**Calcium-transporting ATPase (ATP2B4), Gallus gallus**

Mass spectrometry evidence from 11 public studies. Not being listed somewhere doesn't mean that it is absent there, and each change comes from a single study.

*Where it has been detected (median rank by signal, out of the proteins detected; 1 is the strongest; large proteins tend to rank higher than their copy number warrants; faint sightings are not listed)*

- brain — rank 520 of 6300 (1 study)
- bursa of Fabricius (Gallus gallus with Reticuloendotheliosis virus) — rank 540 of 5600 (1 study)
- embryonic fibroblasts — rank 480 of 2300 (1 study)
- breast muscle — rank 640 of 1300 (1 study)
- skeletal muscle — rank 620 of 1000 (1 study)
- chondrogenic micromass culture — rank 1600 of 5900 (1 study)
- midbrain — rank 1600 of 5800 (1 study)
- DT40 cells — rank 2000 of 4100 (1 study)

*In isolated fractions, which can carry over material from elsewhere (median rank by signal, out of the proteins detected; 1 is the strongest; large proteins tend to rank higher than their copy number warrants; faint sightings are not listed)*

- pectoralis major muscle, sarcoplasmic reticulum — rank 52 of 1700 (1 study)

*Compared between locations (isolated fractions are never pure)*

- Gallus gallus embryo cells; migrasomes (collagen) vs cell body: 2.9× higher (n=3)
- Gallus gallus embryo cells; migrasomes (trypsin) vs cell body: 2.6× higher (n=2)

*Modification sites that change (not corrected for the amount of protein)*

- S1159 phosphorylation (A0A3Q2TVE8): chicken embryos (blastoderm); diapause (cold storage at 16 °C for about a week) vs fresh: 1.5× higher (n=3)
- S1159 phosphorylation (A0A3Q2TVE8): chicken embryos (blastoderm); 4 h incubation at 37.8 °C vs diapause: 2× lower (n=3)